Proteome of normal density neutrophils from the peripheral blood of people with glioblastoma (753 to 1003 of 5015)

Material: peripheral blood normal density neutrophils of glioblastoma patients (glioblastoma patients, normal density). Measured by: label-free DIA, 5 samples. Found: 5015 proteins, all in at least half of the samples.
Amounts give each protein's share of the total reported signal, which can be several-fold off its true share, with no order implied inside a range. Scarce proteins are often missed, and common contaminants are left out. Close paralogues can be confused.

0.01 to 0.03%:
* ACAP2 (Arf-GAP with coiled-coil, ANK repeat and PH domain-containing protein 2)
* ADD3 (Gamma-adducin)
* ADISSP (Adipose-secreted signaling protein)
* ALDH4A1 (Delta-1-pyrroline-5-carboxylate dehydrogenase, mitochondrial)
* ALDH9A1 (4-trimethylaminobutyraldehyde dehydrogenase)
* AMPD2 (AMP deaminase 2)
* ANP32E (Acidic leucine-rich nuclear phosphoprotein 32 family member E)
* AP2A2 (AP-2 complex subunit alpha-2)
* AP2B1 (AP-2 complex subunit beta)
* AP2M1 (AP-2 complex subunit mu)
* AP3D1 (AP-3 complex subunit delta-1)
* APOA1 (Apolipoprotein A-I)
* ARF4 (ADP-ribosylation factor 4)
* ASAP1 (Arf-GAP with SH3 domain, ANK repeat and PH domain-containing protein 1)
* ATP5PD (ATP synthase peripheral stalk subunit d, mitochondrial)
* ATP6V0A1 (V-type proton ATPase 116 kDa subunit a 1)
* ATP6V1C1 (V-type proton ATPase subunit C 1)
* BCAP31 (B-cell receptor-associated protein 31)
* CAPNS1 (Calpain small subunit 1)
* CASP1 (Caspase-1)
* CBL (E3 ubiquitin-protein ligase CBL)
* CD101 (Immunoglobulin superfamily member 2)
* CKAP4 (Cytoskeleton-associated protein 4)
* CKAP5 (Cytoskeleton-associated protein 5)
* COX4I1 (Cytochrome c oxidase subunit 4 isoform 1, mitochondrial)
* CSGALNACT2 (Chondroitin sulfate N-acetylgalactosaminyltransferase 2)
* CSTB (Cystatin-B)
* CTSA (Lysosomal protective protein)
* DCTN2 (Dynactin subunit 2)
* DDX39B (Spliceosome RNA helicase DDX39B)
* DOCK5 (Dedicator of cytokinesis protein 5)
* DPYD (Dihydropyrimidine dehydrogenase [NADP(+)])
* EIF2S3 (Eukaryotic translation initiation factor 2 subunit 3)
* EIF3B (Eukaryotic translation initiation factor 3 subunit B)
* EIF3C (Eukaryotic translation initiation factor 3 subunit C)
* EIF4A3 (Eukaryotic initiation factor 4A-III)
* EIF4G2 (Eukaryotic translation initiation factor 4 gamma 2)
* EML2 (Echinoderm microtubule-associated protein-like 2)
* ERAP1 (Endoplasmic reticulum aminopeptidase 1)
* ETHE1 (Persulfide dioxygenase ETHE1, mitochondrial)
* FEN1 (Flap endonuclease 1)
* FUS (RNA-binding protein FUS)
* GOT2 (Aspartate aminotransferase, mitochondrial)
* GRHPR (Glyoxylate reductase/hydroxypyruvate reductase)
* GSS (Glutathione synthetase)
* HARS1 (Histidine--tRNA ligase, cytoplasmic)
* HEBP2 (Heme-binding protein 2)
* HLA-C (HLA class I histocompatibility antigen, C alpha chain)
* HNRNPF (Heterogeneous nuclear ribonucleoprotein F)
* HNRNPR (Heterogeneous nuclear ribonucleoprotein R)
* HSPE1 (10 kDa heat shock protein, mitochondrial)
* ILK (Scaffold protein ILK)
* IPO5 (Importin-5)
* ITGAL (Integrin alpha-L)
* KCTD12 (BTB/POZ domain-containing protein KCTD12)
* KHSRP (Far upstream element-binding protein 2)
* LAMP2 (Lysosome-associated membrane glycoprotein 2)
* LAP3 (Cytosol aminopeptidase)
* LGALS3 (Galectin-3)
* LILRB2 (Leukocyte immunoglobulin-like receptor subfamily B member 2)
* LRRFIP1 (Leucine-rich repeat flightless-interacting protein 1)
* LYPLA1 (Acyl-protein thioesterase 1)
* MAN2B1 (Lysosomal alpha-mannosidase)
* MANBA (Beta-mannosidase)
* MARS1 (Methionine--tRNA ligase, cytoplasmic)
* MATR3 (Matrin-3)
* MYO9B (Unconventional myosin-IXb)
* NFKB1 (Nuclear factor NF-kappa-B p105 subunit)
* NQO2 (Ribosyldihydronicotinamide dehydrogenase [quinone])
* NUP210 (Nuclear pore membrane glycoprotein 210)
* NUP93 (Nuclear pore complex protein Nup93)
* OLA1 (Obg-like ATPase 1)
* OLR1 (Oxidized low-density lipoprotein receptor 1)
* PARP4 (Protein mono-ADP-ribosyltransferase PARP4)
* PARVG (Gamma-parvin)
* PDCD10 (Programmed cell death protein 10)
* PIK3CG (Phosphatidylinositol 4,5-bisphosphate 3-kinase catalytic subunit gamma isoform)
* POR (NADPH--cytochrome P450 reductase)
* PPP1R7 (Protein phosphatase 1 regulatory subunit 7)
* PRPS1 (Ribose-phosphate pyrophosphokinase 1)
* PRSS57 (Serine protease 57)
* PSMA3 (Proteasome subunit alpha type-3)
* PSMA5 (Proteasome subunit alpha type-5)
* PSMB3 (Proteasome subunit beta type-3)
* PSTPIP1 (Proline-serine-threonine phosphatase-interacting protein 1)
* PTPN1 (Tyrosine-protein phosphatase non-receptor type 1)
* RAB22A (Ras-related protein Rab-22A)
* RAB32 (Ras-related protein Rab-32)
* RALB (Ras-related protein Ral-B)
* RANBP2 (E3 SUMO-protein ligase RanBP2)
* RAP1A (Ras-related protein Rap-1A)
* RASA1 (Ras GTPase-activating protein 1)
* RASGRP2 (RAS guanyl-releasing protein 2)
* RASSF2 (Ras association domain-containing protein 2)
* RBBP4 (Histone-binding protein RBBP4)
* RCC2 (Protein RCC2)
* RNASET2 (Ribonuclease T2)
* RNF213 (E3 ubiquitin-protein ligase RNF213)
* ROCK2 (Rho-associated protein kinase 2)
* RPIA (Ribose-5-phosphate isomerase)
* RPL13 (Large ribosomal subunit protein eL13)
* RPL7A (Large ribosomal subunit protein eL8)
* RPS13 (Small ribosomal subunit protein uS15)
* RPS15A (Small ribosomal subunit protein uS8)
* RPS18 (Small ribosomal subunit protein uS13)
* RPS9 (Small ribosomal subunit protein uS4)
* RTCB (RNA-splicing ligase RtcB homolog)
* RUFY1 (RUN and FYVE domain-containing protein 1)
* S100P (Protein S100-P)
* SCP2 (Sterol carrier protein 2)
* SEC23A (Protein transport protein Sec23A)
* SEC31A (Protein transport protein Sec31A)
* SET (Protein SET)
* SF3B1 (Splicing factor 3B subunit 1)
* SIGLEC14 (Sialic acid-binding Ig-like lectin 14)
* SIPA1 (Signal-induced proliferation-associated protein 1)
* SNRPD2 (Small nuclear ribonucleoprotein Sm D2)
* SNRPE (Small nuclear ribonucleoprotein E)
* SNX1 (Sorting nexin-1)
* SOD1 (Superoxide dismutase [Cu-Zn])
* SRP9 (Signal recognition particle 9 kDa protein)
* SSB (Lupus La protein)
* STAT1 (Signal transducer and activator of transcription 1-alpha/beta)
* STAT5A (Signal transducer and activator of transcription 5A)
* SUCLG2 (Succinate--CoA ligase [GDP-forming] subunit beta, mitochondrial)
* SYPL1 (Synaptophysin-like protein 1)
* TBK1 (Serine/threonine-protein kinase TBK1)
* TES (Testin)
* THEMIS2 (Protein THEMIS2)
* TMED10 (Transmembrane emp24 domain-containing protein 10)
* TMEM43 (Transmembrane protein 43)
* TRIM25 (E3 ubiquitin/ISG15 ligase TRIM25)
* U2AF2 (Splicing factor U2AF 65 kDa subunit)
* UBE2K (Ubiquitin-conjugating enzyme E2 K)
* UQCRC2 (Cytochrome b-c1 complex subunit 2, mitochondrial)
* USP7 (Ubiquitin carboxyl-terminal hydrolase 7)
* VPS29 (Vacuolar protein sorting-associated protein 29)
* XPNPEP1 (Xaa-Pro aminopeptidase 1)
* YKT6 (Synaptobrevin homolog YKT6)
* YWHAG (14-3-3 protein gamma)

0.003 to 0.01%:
* ABCA13 (ATP-binding cassette sub-family A member 13)
* ACSL3 (Fatty acid CoA ligase Acsl3)
* ADAM8 (Disintegrin and metalloproteinase domain-containing protein 8)
* AGPS (Alkyldihydroxyacetonephosphate synthase, peroxisomal)
* ARHGEF2 (Rho guanine nucleotide exchange factor 2)
* ASL (Argininosuccinate lyase)
* ATP5F1C (ATP synthase F(1) complex subunit gamma, mitochondrial)
* ATP6V0D1 (V-type proton ATPase subunit d 1)
* BLMH (Bleomycin hydrolase)
* BLVRB (Flavin reductase (NADPH))
* CARS1 (Cysteine--tRNA ligase, cytoplasmic)
* CAST (Calpastatin)
* CD44 (CD44 antigen)
* CLEC12A (C-type lectin domain family 12 member A)
* CLTA (Clathrin light chain A)
* CUL3 (Cullin-3)
* DDX46 (Probable ATP-dependent RNA helicase DDX46)
* DGKA (Diacylglycerol kinase alpha)
* DKC1 (H/ACA ribonucleoprotein complex subunit DKC1)
* DNAJB11 (DnaJ homolog subfamily B member 11)
* DSP (Desmoplakin)
* EIF2AK2 (Interferon-induced, double-stranded RNA-activated protein kinase)
* EIF3I (Eukaryotic translation initiation factor 3 subunit I)
* EIF5 (Eukaryotic translation initiation factor 5)
* EIF6 (Eukaryotic translation initiation factor 6)
* EPHX1 (Epoxide hydrolase 1)
* ESYT2 (Extended synaptotagmin-2)
* EWSR1 (RNA-binding protein EWS)
* FBL (rRNA 2'-O-methyltransferase fibrillarin)
* FKBP2 (Peptidyl-prolyl cis-trans isomerase FKBP2)
* GALNS (N-acetylgalactosamine-6-sulfatase)
* GARS1 (Glycine--tRNA ligase)
* GLO1 (Lactoylglutathione lyase)
* GNAS (Guanine nucleotide-binding protein G(s) subunit alpha isoforms short)
* GNB1 (Guanine nucleotide-binding protein G(I)/G(S)/G(T) subunit beta-1)
* GNPDA1 (Glucosamine-6-phosphate deaminase 1)
* GRK6 (G protein-coupled receptor kinase 6)
* HCFC1 (Host cell factor 1)
* HK2 (Hexokinase-2)
* HM13 (Signal peptide peptidase)
* HNRNPH2 (Heterogeneous nuclear ribonucleoprotein H2)
* HSD17B10 (3-hydroxyacyl-CoA dehydrogenase type-2)
* KBTBD11 (Kelch repeat and BTB domain-containing protein 11)
* LTB4R (Leukotriene B4 receptor 1)
* MAPK3 (Mitogen-activated protein kinase 3)
* MARCKS (Myristoylated alanine-rich C-kinase substrate)
* MEFV (Pyrin)
* MT-CO2 (Cytochrome c oxidase subunit 2)
* MYDGF (Myeloid-derived growth factor)
* NADSYN1 (Glutamine-dependent NAD(+) synthetase)
* NCSTN (Nicastrin)
* NDUFS1 (NADH-ubiquinone oxidoreductase 75 kDa subunit, mitochondrial)
* NEK9 (Serine/threonine-protein kinase Nek9)
* NRAS (GTPase NRas)
* NSFL1C (NSFL1 cofactor p47)
* OGDH (2-oxoglutarate dehydrogenase complex component E1)
* OXSR1 (Serine/threonine-protein kinase OSR1)
* PDCD6 (Programmed cell death protein 6)
* PI4KA (Phosphatidylinositol 4-kinase alpha)
* PIK3CD (Phosphatidylinositol 4,5-bisphosphate 3-kinase catalytic subunit delta isoform)
* PKN1 (Serine/threonine-protein kinase N1)
* PLEKHO2 (Pleckstrin homology domain-containing family O member 2)
* PPIP5K2 (Inositol hexakisphosphate and diphosphoinositol-pentakisphosphate kinase 2)
* PSMB4 (Proteasome subunit beta type-4)
* PSMC5 (26S proteasome regulatory subunit 8)
* PSMD9 (26S proteasome non-ATPase regulatory subunit 9)
* PXN (Paxillin)
* RAB11FIP1 (Rab11 family-interacting protein 1)
* RAP2C (Ras-related protein Rap-2c)
* RIPOR2 (Rho family-interacting cell polarization regulator 2)
* RPL18 (Large ribosomal subunit protein eL18)
* RPL22 (Large ribosomal subunit protein eL22)
* RPL23A (Large ribosomal subunit protein uL23)
* RPL3 (Large ribosomal subunit protein uL3)
* RPL6 (Large ribosomal subunit protein eL6)
* RPS2 (Small ribosomal subunit protein uS5)
* RPS6KA3 (Ribosomal protein S6 kinase alpha-3)
* RSU1 (Ras suppressor protein 1)
* SCCPDH (Saccharopine dehydrogenase-like oxidoreductase)
* SEC11A (Signal peptidase complex catalytic subunit SEC11A)
* SEPTIN11 (Septin-11)
* SERPINA3 (Alpha-1-antichymotrypsin)
* SLC25A11 (Mitochondrial 2-oxoglutarate/malate carrier protein)
* SLC27A3 (Long-chain fatty acid transport protein 3)
* SMAP2 (Stromal membrane-associated protein 2)
* SMARCA5 (SWI/SNF-related matrix-associated actin-dependent regulator of chromatin subfamily A member 5)
* SNRPD3 (Small nuclear ribonucleoprotein Sm D3)
* STAG2 (Cohesin subunit SA-2)
* STING1 (Stimulator of interferon genes protein)
* STT3B (Dolichyl-diphosphooligosaccharide--protein glycosyltransferase subunit STT3B)
* SUMO3 (Small ubiquitin-related modifier 3)
* SURF4 (Surfeit locus protein 4)
* SVIL (Supervillin)
* TBC1D10C (Carabin)
* TMX4 (Thioredoxin-related transmembrane protein 4)
* TNPO1 (Transportin-1)
* TPD52L2 (Tumor protein D54)
* TRIM21 (E3 ubiquitin-protein ligase TRIM21)
* TXNL1 (Thioredoxin-like protein 1)
* UBE2I (SUMO-conjugating enzyme UBC9)
* UBE2M (NEDD8-conjugating enzyme Ubc12)
* UBE3C (Ubiquitin-protein ligase E3C)
* USP14 (Ubiquitin carboxyl-terminal hydrolase 14)
* USP24 (Ubiquitin carboxyl-terminal hydrolase 24)
* VAPA (Vesicle-associated membrane protein-associated protein A)
* VDAC3 (Non-selective voltage-gated ion channel VDAC3)
* VPS16 (Vacuolar protein sorting-associated protein 16 homolog)
* VRK1 (Serine/threonine-protein kinase VRK1)
* WASHC5 (WASH complex subunit 5)
* XPO7 (Exportin-7)
* ZZEF1 (Zinc finger ZZ-type and EF-hand domain-containing protein 1)